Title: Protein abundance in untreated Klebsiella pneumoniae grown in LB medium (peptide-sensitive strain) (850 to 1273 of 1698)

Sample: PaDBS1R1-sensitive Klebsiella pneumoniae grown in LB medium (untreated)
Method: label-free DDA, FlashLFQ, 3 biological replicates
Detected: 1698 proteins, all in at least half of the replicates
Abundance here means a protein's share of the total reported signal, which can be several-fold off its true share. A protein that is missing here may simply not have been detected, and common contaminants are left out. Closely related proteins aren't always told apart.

850. DUF1349 domain-containing protein (KPN_03307): 160 ppm
851. Cys-tRNA(Pro)/Cys-tRNA(Cys) deacylase (ybaK): 160 ppm
852. Cell division protein ZapE (yhcM): 160 ppm
853. MotA_ExbB domain-containing protein (exbB): 160 ppm
854. YrdC-like domain-containing protein (yciO): 160 ppm
855. Cell division protein FtsX (ftsX): 160 ppm
856. Putative NAD(P)-binding dehydrogenase (ygjR): 160 ppm
857. Glutaredoxin 1 redox coenzyme (grxA): 160 ppm
858. RNase adapter protein RapZ (rapZ): 160 ppm
859. DNA ligase (ligA): 160 ppm
860. Transcriptional regulator for cysteine regulon (cysB): 160 ppm
861. Succinyl-diaminopimelate desuccinylase (dapE): 160 ppm
862. Ditrans,polycis-undecaprenyl-diphosphate synthase ((2E,6E)-farnesyl-diphosphate specific) (uppS): 160 ppm
863. DNA topoisomerase 4 subunit A (parC): 160 ppm
864. Pyridoxine/pyridoxamine 5'-phosphate oxidase (pdxH): 160 ppm
865. Putative dienelactone hydrolase (ysgA): 160 ppm
866. CsbD domain-containing protein (yjbJ): 160 ppm
867. Peptidylprolyl isomerase (ppiC): 150 ppm
868. 4-hydroxy-3-methylbut-2-enyl diphosphate reductase (ispH): 150 ppm
869. AP_endonuc_2 domain-containing protein (KPN_04669): 150 ppm
870. tRNA uridine 5-carboxymethylaminomethyl modification enzyme MnmG (mnmG): 150 ppm
871. Non-specific ribonucleoside hydrolase RihC (rihC): 150 ppm
872. Ribose-5-phosphate isomerase B (KPN_02400): 150 ppm
873. Cytidylate kinase (cmk): 150 ppm
874. Putative aminotransferase class-III (KPN_03825): 150 ppm
875. Transcriptional regulation of aroF, aroG, tyrA and aromatic amino acid transport (tyrR): 150 ppm
876. tRNA sulfurtransferase (thiI): 150 ppm
877. Pseudouridine synthase (rluD): 150 ppm
878. Ribosome maturation factor RimM (rimM): 150 ppm
879. Guanylate kinase (gmk): 150 ppm
880. Putative arginine-binding periplasmic protein (KPN_04560): 150 ppm
881. RNA polymerase sigma-54 factor (rpoN): 150 ppm
882. Pyridoxal phosphate homeostasis protein (yggS): 150 ppm
883. Endolytic peptidoglycan transglycosylase RlpA (rlpA): 150 ppm
884. DUF218 domain-containing protein (ydcF): 150 ppm
885. D-3-phosphoglycerate dehydrogenase (serA): 150 ppm
886. Ribosomal RNA small subunit methyltransferase E (yggJ): 150 ppm
887. Cell division protein DedD (dedD): 150 ppm
888. Putative outer membrane protein (yjjA): 150 ppm
889. Glycine/betaine/proline transport protein (ABC superfamily, peri_bind) (proX): 150 ppm
890. Universal stress protein (KPN_01588): 150 ppm
891. UPF0441 protein KPN78578_33850 (KPN78578_33850): 150 ppm
892. Alanine racemase (alr): 150 ppm
893. Aldehyde dehydrogenase B (Lactaldehyde dehydrogenase) (aldB): 150 ppm
894. Cell division protein ZipA (zipA): 150 ppm
895. Pyridoxine 5'-phosphate synthase (pdxJ): 150 ppm
896. Glyoxylate/hydroxypyruvate reductase A (ghrA): 150 ppm
897. Phosphatidylglycerol--prolipoprotein diacylglyceryl transferase (lgt): 150 ppm
898. Uncharacterized protein (yoaB): 150 ppm
899. Cytochrome d terminal oxidase polypeptide subunit II (cydB): 150 ppm
900. Polyphosphate kinase (ppk): 150 ppm
901. ATP phosphoribosyltransferase (hisG): 150 ppm
902. Cystathionine gamma-synthase (metB): 150 ppm
903. Putative 2-hydroxyglutaryl-CoA dehydratase (yjiM): 150 ppm
904. HIT domain-containing protein (ycfF): 150 ppm
905. Chromosome partition protein MukE (mukE): 150 ppm
906. N5-carboxyaminoimidazole ribonucleotide synthase (purK): 150 ppm
907. Sulfite reductase [NADPH] flavoprotein alpha-component (cysJ): 150 ppm
908. Ribosomal RNA large subunit methyltransferase I (rlmI): 150 ppm
909. Dual-action ribosomal maturation protein DarP (darP): 150 ppm
910. Uncharacterized protein (yoaF): 150 ppm
911. Riboflavin synthase subunit alpha (ribC): 150 ppm
912. GTPase Era (era): 140 ppm
913. Tol-Pal system protein TolQ (tolQ): 140 ppm
914. Uroporphyrinogen decarboxylase (hemE): 140 ppm
915. UPF0301 protein KPN78578_33170 (KPN78578_33170): 140 ppm
916. Large ribosomal subunit protein bL32 (rpmF): 140 ppm
917. GGACT domain-containing protein (ytfP): 140 ppm
918. Lipoprotein (KPN_02168): 140 ppm
919. Fatty acid metabolism regulator protein (fadR): 140 ppm
920. Putative acyl-CoA synthetase, NAD(P)-binding, ATP-binding (yfiQ): 140 ppm
921. Heptosyltransferase II (waaF): 140 ppm
922. Glucans biosynthesis glucosyltransferase H (mdoH): 140 ppm
923. Anti-sigma-E factor RseA (rseA): 140 ppm
924. UPF0352 protein KPN78578_25810 (KPN78578_25810): 140 ppm, seen in 2 of 3
925. Shikimate dehydrogenase (NADP(+)) (aroE): 140 ppm
926. Putative peptidase (yhjJ): 140 ppm
927. Glycerol metabolism operon regulatory protein (dhaR): 140 ppm
928. Ribonuclease 3 (rnc): 140 ppm
929. Phospho-2-dehydro-3-deoxyheptonate aldolase (aroG): 140 ppm
930. Der GTPase-activating protein YihI (yihI): 140 ppm
931. Uncharacterized protein (yfhJ): 140 ppm
932. DNA replication inhibitor, nucleic acid-binding domain (cspD): 140 ppm
933. Cell division protein FtsN (ftsN): 140 ppm
934. Tryptophan synthase beta chain (trpB): 140 ppm
935. Putative nucleoprotein/polynucleotide-associated enzyme (KPN_02277): 140 ppm
936. Ribosomal silencing factor RsfS (ybeB): 140 ppm
937. UPF0253 protein KPN_00203 (yaeP): 140 ppm
938. UPF0509 protein KPN78578_12530 (KPN78578_12530): 130 ppm
939. Uncharacterized protein (yecA): 130 ppm
940. ATP-dependent protease subunit HslV (hslV): 130 ppm
941. CinA-like protein (yfaY): 130 ppm
942. Paral putative membrane protein (KPN_04751): 130 ppm
943. Pantothenate kinase (coaA): 130 ppm
944. Putative enzyme, with a phophatase-like domain (yniC): 130 ppm
945. Bifunctional ligase/repressor BirA (birA): 130 ppm
946. Putative transcriptional regulator (LysR familiy) (ydcI): 130 ppm
947. Glycerol-3-phosphate dehydrogenase (glpD): 130 ppm
948. 1-(5-phosphoribosyl)-5-[(5-phosphoribosylamino)methylideneamino] imidazole-4-carboxamide isomerase (hisA): 130 ppm
949. Putative alcohol dehydrogenase (yjgB): 130 ppm
950. UDP-N-acetylmuramate--L-alanine ligase (murC): 130 ppm
951. Ribosomal RNA small subunit methyltransferase G (rsmG): 130 ppm
952. GTPase Der (der): 130 ppm
953. UPF0246 protein KPN78578_00060 (KPN78578_00060): 130 ppm
954. Nitrogen assimilation by glutamine synthetase (ATase) regulatory protein (P-II) (glnB): 130 ppm
955. Tyrosine autokinase (wzc): 130 ppm
956. Uracil-DNA glycosylase (ung): 130 ppm
957. Putative dipeptide transport protein (ABC superfamily, peri_bind) (yliB): 130 ppm
958. Lipoprotein (vacJ): 130 ppm
959. Ethanolamine utilization enzyme (eutG): 130 ppm
960. Probable phosphatase KPN78578_10290 (KPN78578_10290): 130 ppm
961. NADPH-dependent 7-cyano-7-deazaguanine reductase (queF): 130 ppm
962. Putative cytoplasmic protein (KPN_04634): 130 ppm
963. tRNA-specific 2-thiouridylase MnmA (mnmA): 130 ppm
964. Methionyl-tRNA formyltransferase (fmt): 130 ppm
965. NADH-quinone oxidoreductase subunit K (nuoK): 130 ppm
966. Phosphatidylserine synthase (pssA): 130 ppm
967. Putative enzyme (yjeE): 130 ppm
968. TP_methylase domain-containing protein (cbiF): 130 ppm
969. Putative hemolysin-related membrane protein (ytfL): 130 ppm
970. Putative TonB-dependent receptor (KPN_01108): 130 ppm
971. Ribosomal RNA small subunit methyltransferase H (rsmH): 130 ppm
972. S-formylglutathione hydrolase (yeiG): 130 ppm
973. Iron-sulfur cluster assembly protein CyaY (cyaY): 130 ppm
974. Putative phosphosugar isomerases (KPN_00547): 130 ppm
975. Glucose dehydrogenase (gcd): 130 ppm
976. Glucans biosynthesis protein D (ydcG): 130 ppm
977. Hypoxanthine phosphoribosyltransferase (hpt): 130 ppm
978. Putative phosphatase (ychN): 130 ppm
979. Putative periplasmic protein (KPN_04640): 130 ppm
980. Putative ABC transport system periplasmic binding protein (KPN_00582): 130 ppm
981. GTP cyclohydrolase-2 (ribA): 130 ppm
982. Cell division protein ZapD (zapD): 130 ppm
983. Putative acyltransferase (yjgM): 130 ppm
984. Regulator of ribonuclease activity B (yjgD): 130 ppm
985. Protein FdhE homolog (fdhE): 130 ppm
986. D-serine dehydratase (dsdA): 130 ppm
987. Low-affinity transport system proline permease II (proP): 130 ppm
988. DNA topoisomerase 4 subunit B (parE): 130 ppm
989. Lipopolysaccharide export system protein LptA (yhbN): 130 ppm
990. Hyperosmotically inducible periplasmic protein (osmY): 130 ppm
991. 3'(2'),5'-bisphosphate nucleotidase CysQ (cysQ): 130 ppm
992. Regulator for deo operon, udp, cdd, tsx, nupC, and nupG (cytR): 120 ppm
993. Isochorismate synthase (entC): 120 ppm
994. Putative ATP synthase subunit (ynhG): 120 ppm
995. Nucleoside permease (nupC): 120 ppm
996. Endolytic murein transglycosylase (yceG): 120 ppm
997. Valine--pyruvate transaminase (avtA): 120 ppm
998. Fructose-1,6-bisphosphatase (glpX): 120 ppm
999. ABM domain-containing protein (ygiN): 120 ppm
1000. NADH dehydrogenase subunit L (nuoL): 120 ppm
1001. TP_methylase domain-containing protein (cbiH): 120 ppm
1002. 3-phosphoshikimate 1-carboxyvinyltransferase (aroA): 120 ppm
1003. Glycine cleavage system H protein (gcvH): 120 ppm
1004. Integration host factor subunit beta (ihfB): 120 ppm
1005. 3-deoxy-D-manno-octulosonic acid transferase (waaA): 120 ppm
1006. Ribosomal RNA large subunit methyltransferase E (rlmE): 120 ppm
1007. Argininosuccinate lyase (argH): 120 ppm
1008. Dihydropteroate synthase (folP): 120 ppm
1009. Propionate kinase (tdcD): 120 ppm
1010. DNA helicase (helD): 120 ppm
1011. Helicase, ATP-dependent (hrpB): 120 ppm
1012. Penicillin-binding protein activator LpoA (lpoA): 120 ppm
1013. Chromosome replication initiation and chain elongation (dnaC): 120 ppm
1014. Putative ATP-binding component of a transport system (yheS): 120 ppm
1015. PBPb domain-containing protein (KPN_02982): 120 ppm
1016. tRNA (guanine-N(7)-)-methyltransferase (trmB): 120 ppm
1017. Short chain dehydrogenase (yciK): 120 ppm
1018. Putative 2-component regulator (yieN): 120 ppm
1019. Endonuclease V (nfi): 120 ppm
1020. Putative NAD(P)-binding virulence factor (mviM): 120 ppm
1021. Putative peptidase (sohB): 120 ppm
1022. Oligoribonuclease (orn): 120 ppm
1023. (P)ppGpp synthetase II (spoT): 120 ppm
1024. Probable septum site-determining protein MinC (minC): 120 ppm
1025. Outer membrane protein X (ompX): 120 ppm
1026. 5'/3'-nucleotidase SurE (surE): 120 ppm
1027. Bifunctional glutamine synthetase adenylyltransferase/adenylyl-removing enzyme (glnE): 110 ppm
1028. Probable lipid kinase YegS-like (yegS): 110 ppm
1029. Membrane-bound lytic murein transglycosylase A (mltA): 110 ppm
1030. dTDP-4-amino-4,6-dideoxygalactose transaminase (wecE): 110 ppm
1031. dTTP/UTP pyrophosphatase (maf): 110 ppm
1032. Putative regulator (TetR/AcrR family) (yjdC): 110 ppm
1033. Putative NADH:flavin oxidoreductase/NADH oxidase (KPN_01757): 110 ppm
1034. 1,4-alpha-glucan branching enzyme GlgB (glgB): 110 ppm
1035. Putative iron-regulated membrane protei (KPN_02927): 110 ppm
1036. Cell division protein FtsP (sufI): 110 ppm
1037. 4-hydroxythreonine-4-phosphate dehydrogenase (pdxA): 110 ppm
1038. Cell shape-determining protein MreC (mreC): 110 ppm
1039. Putative anaerobic dehydrogenases, typically selenocysteine-containing (KPN_01825): 110 ppm
1040. Putative integral membrane protein (ybeX): 110 ppm
1041. HTH-type transcriptional regulator ArgP (argP): 110 ppm
1042. Uncharacterized protein (yceB): 110 ppm
1043. ATP-dependent RNA helicase RhlE (rhlE): 110 ppm
1044. Beta-hexosaminidase (nagZ): 110 ppm
1045. HTH-type transcriptional repressor PurR (purR): 110 ppm
1046. Riboflavin biosynthesis protein RibD (ribD): 110 ppm
1047. L-allo-threonine aldolase, PLP-dependent (ltaE): 110 ppm
1048. Beta-barrel assembly-enhancing protease (yfgC): 110 ppm
1049. Putative protease (yegQ): 110 ppm
1050. Peptide methionine sulfoxide reductase MsrA (msrA): 110 ppm
1051. SufE domain-containing protein (ygdK): 110 ppm
1052. tRNA pseudouridine synthase D (truD): 110 ppm
1053. Phosphoesterase (yfcE): 110 ppm
1054. Bifunctional glutathionylspermidine amidase/glutathionylspermidine synthetase (gss): 110 ppm
1055. Ribosomal protein L11 methyltransferase (prmA): 110 ppm
1056. High frequency lysogenization protein HflD homolog (hflD): 110 ppm
1057. Outer membrane pore protein 1b (Ibc) (ompC): 110 ppm
1058. Putative enzyme with a phophatase-like domain (yieH): 110 ppm
1059. Adenine phosphoribosyltransferase (apt): 110 ppm
1060. Cell division ATP-binding protein FtsE (ftsE): 110 ppm
1061. Small ribosomal subunit biogenesis GTPase RsgA (rsgA): 110 ppm
1062. Pseudouridine synthase (yciL): 110 ppm
1063. Putative phosphotransferase system, lactose/cellobiose-specific IIB subunit (KPN_00352): 110 ppm
1064. Repressor of the glp operon (glpR): 110 ppm
1065. Ion-translocating oxidoreductase complex subunit C (rnfC): 110 ppm
1066. UPF0434 protein KPN78578_09190 (KPN78578_09190): 110 ppm
1067. Carboxy-S-adenosyl-L-methionine synthase (cmoA): 110 ppm
1068. Cystathionine beta-lyase (metC): 110 ppm
1069. 7-carboxy-7-deazaguanine synthase (ygcF): 110 ppm
1070. Ribosomal RNA small subunit methyltransferase B (rsmB): 110 ppm
1071. NADH-quinone oxidoreductase subunit H (nuoH): 110 ppm
1072. Lipoprotein-releasing system ATP-binding protein LolD (ycfV): 110 ppm
1073. Putative dimethyl sulfoxide reductase, major subunit (ynfE): 100 ppm
1074. Respiratory NADH dehydrogenase (ndh): 100 ppm
1075. tRNA pseudouridine synthase B (truB): 100 ppm
1076. Pleiotrophic regulation of anaerobic respiration (narL): 100 ppm
1077. Formate-dependent phosphoribosylglycinamide formyltransferase (purT): 100 ppm
1078. Periplasmic protein (spy): 100 ppm
1079. UDP-N-acetylglucosamine--N-acetylmuramyl-(pentapeptide) pyrophosphoryl-undecaprenol N-acetylglucosamine transferase (murG): 100 ppm
1080. MliC domain-containing protein (ydhA): 100 ppm
1081. Chromosomal replication initiator protein DnaA (dnaA): 100 ppm
1082. Holliday junction branch migration complex subunit RuvB (ruvB): 100 ppm
1083. 5-keto-4-deoxy-D-glucarate aldolase (garL): 100 ppm
1084. Threonine/serine transporter TdcC (tdcC): 100 ppm
1085. Histidine transport protein (ABC superfamily, peri_bind) (hisJ): 100 ppm
1086. Putative fimbrial protein (KPN_03294): 100 ppm
1087. Putative oxidoreductase (ygfF): 100 ppm
1088. Putative bacterial regulatory protein, LysR (KPN_01303): 100 ppm
1089. Putative ATP-binding component of a transport system (yrbF): 100 ppm
1090. Galactarate dehydratase (L-threo-forming) (garD): 100 ppm
1091. Conserved protein, phophatase-like domain (ybiV): 100 ppm
1092. Phosphatase (yihX): 100 ppm
1093. Membrane-bound lytic murein transglycosylase B (mltB): 99 ppm
1094. Uncharacterized protein (yeaC): 99 ppm
1095. Periplasmic serine endoprotease (degS): 98 ppm
1096. 4-hydroxyphenylacetate catabolism (hpaE): 98 ppm
1097. Oligopeptide permease ABC transporter membrane component (oppB): 98 ppm
1098. RNA-binding protein Hfq (hfq): 97 ppm
1099. Periplasmic negative regulator of sigmaE (rseB): 96 ppm
1100. Bifunctional penicillin-binding protein 1a: transglycosylase/transpeptidase (mrcA): 96 ppm
1101. Thiamin-binding periplasmic protein (tbpA): 96 ppm
1102. Putative oxidase (ydiJ): 96 ppm
1103. Pyruvate formate-lyase-activating enzyme (pflA): 96 ppm
1104. Putative enzyme (yecD): 96 ppm
1105. Bifunctional aspartokinase/homoserine dehydrogenase (metL): 96 ppm
1106. 5-deoxy-glucuronate isomerase (KPN_04671): 96 ppm
1107. Lysine decarboxylase 2, constitutive (ldcC): 95 ppm
1108. Putative negative regulator (yfeC): 95 ppm
1109. D-erythro-7,8-dihydroneopterin tri P epimerase (folX): 95 ppm
1110. Quinone oxidoreductase (qor): 95 ppm
1111. Catalase (katE): 94 ppm
1112. Molybdenum cofactor biosynthesis protein B (moaB): 94 ppm
1113. Putative aldehyde dehydrogenase (yneI): 94 ppm
1114. Uncharacterized protein (erfK): 94 ppm
1115. Putative metal-dependent phosphohydrolase, HD subdomain (KPN_01320): 94 ppm
1116. UDP-4-amino-4-deoxy-L-arabinose--oxoglutarate aminotransferase (arnB): 94 ppm
1117. D-erythrose-4-phosphate dehydrogenase (epd): 93 ppm
1118. Phosphate transporter (pitA): 93 ppm
1119. CbiC domain-containing protein (cbiC): 92 ppm
1120. Phosphoribosyl-dephospho-CoA transferase (KPN_00056): 92 ppm
1121. Aspartokinase (lysC): 92 ppm
1122. Pimeloyl-[acyl-carrier protein] methyl ester esterase (bioH): 91 ppm
1123. Acetylglutamate kinase (argB): 91 ppm
1124. Minor fimbrial subunit (fimH): 90 ppm
1125. Putative transcriptional regulator (KPN_02971): 90 ppm
1126. Uncharacterized protein (hypE): 90 ppm
1127. Mce/MlaD domain-containing protein (KPN_02350): 90 ppm
1128. 7,8-dihydro-6-hydroxymethylpterin-pyrophosphokinase (folK): 90 ppm
1129. Putative synthesis protein (yjiA): 90 ppm
1130. FMN-dependent NADH-azoreductase (acpD): 89 ppm
1131. N-acetylmuramoyl-L-alanine amidase (amiC): 89 ppm
1132. Carbon starvation protein (yjiY): 89 ppm
1133. Dipeptide epimerase (ycjG): 89 ppm
1134. Acetyltransferase (cysE): 89 ppm
1135. LPS-assembly lipoprotein LptE (rlpB): 89 ppm
1136. Oxidored_q6 domain-containing protein (hycG): 89 ppm
1137. Putative negative regulator (yfeD): 88 ppm
1138. Lipoprotein NlpI (nlpI): 88 ppm
1139. Ribosomal RNA large subunit methyltransferase J (yhiR): 88 ppm
1140. Ribosomal RNA large subunit methyltransferase G (rlmG): 88 ppm
1141. tRNA1(Val) (adenine(37)-N6)-methyltransferase (KPN78578_28490): 88 ppm
1142. Putative transport protein (ybaL): 86 ppm
1143. Putative inner membrane protein (KPN_00548): 86 ppm
1144. Putative positive response regulator (KPN_00891): 86 ppm
1145. Lipoprotein YgdI/YgdR-like SH3-like domain-containing protein (KPN_01907): 86 ppm
1146. Glycerol-3-phosphate dehydrogenase (glpA): 86 ppm
1147. tRNA-dihydrouridine(20/20a) synthase (yjbN): 85 ppm
1148. Putative enzyme (ybfF): 85 ppm
1149. (P)ppGpp synthetase I (GTP pyrophosphokinase) (relA): 85 ppm
1150. Putative glycoside hydrolase, family 1 (KPN_02822): 85 ppm
1151. tRNA-cytidine(32) 2-sulfurtransferase (ttcA): 84 ppm
1152. Phosphoribulokinase (prkB): 84 ppm
1153. S4 RNA-binding domain-containing protein (ybcJ): 84 ppm
1154. Cyclic di-GMP-binding protein (yhjN): 84 ppm
1155. Pseudouridine synthase (yjbC): 83 ppm
1156. 1,4-dihydroxy-2-naphthoyl-CoA hydrolase (ydiI): 83 ppm
1157. 2-dehydropantoate 2-reductase (KPN_01456): 83 ppm
1158. Transcriptional regulator for ara operon (araC): 83 ppm
1159. Guanosine-5'-triphosphate,3'-diphosphate pyrophosphatase (gppA): 83 ppm
1160. PAAR domain-containing protein (KPN_01263): 82 ppm
1161. Nicotinate-nucleotide--dimethylbenzimidazole phosphoribosyltransferase (cobT): 82 ppm
1162. Trehalose-6-phosphate synthase (otsA): 82 ppm
1163. Putative acetyltransferase (yiiD): 82 ppm
1164. Uncharacterized protein (yebE): 82 ppm
1165. Asp_Arg_Hydrox domain-containing protein (KPN_02997): 82 ppm
1166. Putative ATP-binding component of a transport system (yadG): 81 ppm
1167. Hydrogenase-3, Fe-S subunit (Part of FHL complex) (hycB): 81 ppm
1168. Anaerobic glycerol-3-phosphate dehydrogenase subunit B (glpB): 81 ppm
1169. tRNA U34 carboxymethyltransferase (cmoB): 81 ppm
1170. 1-deoxy-D-xylulose 5-phosphate reductoisomerase (ispC): 81 ppm
1171. Glutamate racemase (murI): 80 ppm
1172. Alpha-2-macroglobulin (yfhM): 80 ppm
1173. SsrA-binding protein (smpB): 79 ppm
1174. Conserved thioredoxin-like protein (yffB): 79 ppm
1175. Putative mannitol dehydrogenase (yeiQ): 79 ppm
1176. Curved DNA-binding protein (cbpA): 79 ppm
1177. Iron-regulated membrane protein (yfiB): 79 ppm
1178. Putative amidase-type enzyme (yafV): 79 ppm
1179. FAD:protein FMN transferase (yojL): 79 ppm
1180. Zinc metalloprotease (yaeL): 79 ppm
1181. Aldose 1-epimerase (galM): 79 ppm
1182. Putative helix-turn-helix protein (KPN_04672): 78 ppm
1183. 2,5-diketo-D-gluconate reductase A (dkgA): 78 ppm
1184. Elongation factor P--(R)-beta-lysine ligase (epmA): 78 ppm
1185. tRNA N6-adenosine threonylcarbamoyltransferase (tsaD): 78 ppm
1186. Uncharacterized protein (yebY): 77 ppm
1187. Propanediol utilization: CoA-dependent propionaldehyde dehydrogenase (pduP): 77 ppm
1188. Chromosome partition protein MukF (mukF): 77 ppm
1189. Carbon starvation protein (cstA): 76 ppm
1190. DnaA initiator-associating protein DiaA (diaA): 76 ppm
1191. RNA polymerase sigma-70 factor (rpoE): 76 ppm
1192. Putative carboxylase (ybgJ): 76 ppm
1193. Phosphoglycerol transferase I (mdoB): 76 ppm
1194. Histidine biosynthesis bifunctional protein HisIE (hisI): 76 ppm
1195. Endonuclease III (nth): 76 ppm
1196. Ribosomal RNA small subunit methyltransferase I (yraL): 75 ppm
1197. Cysteine synthase (cysM): 75 ppm
1198. Phospho-beta-glucosidase, NAD(P)-binding (Cellobiose-6-phosphate hydrolase) (celF): 74 ppm
1199. Component of the MscS mechanosensitive channel (kefA): 74 ppm
1200. Regulator for gut (Srl), glucitol operon (srlR): 74 ppm
1201. 1-acyl-sn-glycerol-3-phosphate acyltransferase (plsC): 74 ppm
1202. dTDP-glucose 4,6-dehydratase (rmlB): 73 ppm
1203. DNA polymerase (polB): 73 ppm
1204. YcgL domain-containing protein KPN78578_22820 (KPN78578_22820): 73 ppm
1205. Putative glycoside hydrolase, family 4 (KPN_04085): 73 ppm
1206. Nicotinamide-nucleotide adenylyltransferase (nadR): 73 ppm
1207. Ribose import ATP-binding protein RbsA (rbsA): 73 ppm
1208. Potassium transporter peripheral membrane component (trkA): 73 ppm
1209. Ribosomal RNA large subunit methyltransferase K/L (rlmL): 73 ppm
1210. Galactose-1-phosphate uridylyltransferase (galT): 73 ppm
1211. UDP-N-acetyl-D-mannosaminuronic acid transferase (wecG): 73 ppm
1212. MOSC domain-containing protein (yiiM): 73 ppm
1213. Phenylacetaldehyde dehydrogenase (feaB): 73 ppm
1214. Putative carboxysome structural protein, ethanol utilization (ypfE): 72 ppm
1215. 3-methyl-2-oxobutanoate hydroxymethyltransferase (panB): 72 ppm
1216. L-threonine dehydratase (ilvA): 72 ppm
1217. Putative NAD(P)H-dependent xylose reductase (yajO): 72 ppm
1218. Sirohydrochlorin cobaltochelatase (cbiK): 72 ppm
1219. Undecaprenyl-phosphate 4-deoxy-4-formamido-L-arabinose transferase (arnC): 72 ppm
1220. Fimbrial morphology (fimG): 72 ppm
1221. DNA helicase (uvrD): 72 ppm
1222. Putative phosphatase (ybhA): 72 ppm
1223. FAD_binding_3 domain-containing protein (visC): 72 ppm
1224. Putative Fe-S protein (ycbX): 72 ppm
1225. Diaminopimelate epimerase (dapF): 72 ppm
1226. Transcriptional repressor of genes for catabolic enzyme (NagC/XylR (ROK) family) (nagC): 71 ppm
1227. Putative cobalamin adenosyltransferase in ethanolamine utilization (eutT): 71 ppm
1228. Co-chaperone protein DjlA (djlA): 71 ppm
1229. UDP-N-acetylglucosamine 2-epimerase (wecB): 71 ppm
1230. Homocysteine methyltransferase (mmuM): 71 ppm
1231. Glucuronic acid transferase (wabG): 71 ppm
1232. Cell envelope integrity inner membrane protein TolA (tolA): 71 ppm
1233. Fatty acid oxidation complex subunit alpha (fadB): 71 ppm
1234. Transcriptional repressor NrdR (nrdR): 71 ppm
1235. Threonylcarbamoyl-AMP synthase (tsaC): 71 ppm
1236. Uridine kinase (udk): 70 ppm
1237. 2-C-methyl-D-erythritol 4-phosphate cytidylyltransferase (ispD): 70 ppm
1238. Disulfide bond formation protein B (dsbB): 70 ppm
1239. N-acetylglucosamine metabolism (nagD): 70 ppm
1240. 4HBT domain-containing protein (yigI): 69 ppm
1241. DNA polymerase III subunit gamma/tau (dnaX): 69 ppm
1242. Sodium/proline symporter (putP): 69 ppm
1243. Putative PTS permease (KPN_04805): 69 ppm
1244. Putative signal transduction histidine kinase (KPN_00892): 69 ppm
1245. Putative enzyme (ycfD): 69 ppm
1246. Small heat shock protein IbpA (ibpA): 69 ppm
1247. Putative outer membrane protein (ytfM): 69 ppm
1248. Oligopeptide transport permease protein (oppC): 68 ppm
1249. Dihydrofolate reductase (folA): 68 ppm
1250. Hydrogenase maturation factor (hypD): 68 ppm
1251. Putative transcriptional repressor (GntR family) (ydfH): 67 ppm
1252. Putative oxidoreductase, Fe-S subunit (ydbK): 67 ppm
1253. Fumarate reductase subunit C (frdC): 67 ppm
1254. 3-ketoacyl-CoA thiolase (fadA): 66 ppm
1255. Cytoplasmic asparaginase I (ansA): 66 ppm
1256. D-allulose-6-phosphate 3-epimerase (KPN_01744): 66 ppm
1257. Nucleoside permease (KPN_04836): 66 ppm
1258. PanD regulatory factor (yhhK): 66 ppm
1259. Met repressor (metJ): 66 ppm
1260. Pyrroloquinolinquinone Synthase F (KPN_01813): 66 ppm
1261. Acetylornithine deacetylase (argE): 66 ppm
1262. 2-octaprenyl-3-methyl-6-methoxy-1,4-benzoquinol hydroxylase (ubiF): 66 ppm
1263. Phosphotransferase RcsD (yojN): 66 ppm
1264. Helicase, ATP-dependent (hrpA): 65 ppm
1265. Glutamate synthase, small subunit (gltD): 65 ppm
1266. Probable 4-deoxy-4-formamido-L-arabinose-phosphoundecaprenol deformylase ArnD (arnD): 65 ppm
1267. Pseudouridine synthase (rluC): 65 ppm
1268. Methylenetetrahydrofolate reductase (metF): 65 ppm
1269. Accessory protein to ABC-type macrolide transport protein MacB (macA): 65 ppm
1270. Fatty acid oxidation complex subunit alpha (fadJ): 64 ppm
1271. ATP-binding component of cytochrome-related transport, Zn sensitive (cydD): 64 ppm
1272. ATP-binding component of transport system for glycine, betaine and proline (proV): 64 ppm
1273. Putative transcriptional regulator (LysR family) (yhaJ): 64 ppm